## Tc00.1047053503945.10 – Eukaryotic translation initiation factor 1A, putative in Trypanosoma cruzi

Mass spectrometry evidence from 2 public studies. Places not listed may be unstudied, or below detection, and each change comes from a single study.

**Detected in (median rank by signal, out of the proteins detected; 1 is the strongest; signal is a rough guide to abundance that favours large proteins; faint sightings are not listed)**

- cultured cells [#460 of 1900 (1 study)]
- amastigotes [#960 of 4700 (1 study)]
- trypomastigotes [#870 of 3400 (1 study)]
- cultured cells [#790 of 1900 (1 study)]
- epimastigotes [#2600 of 7500 (1 study)]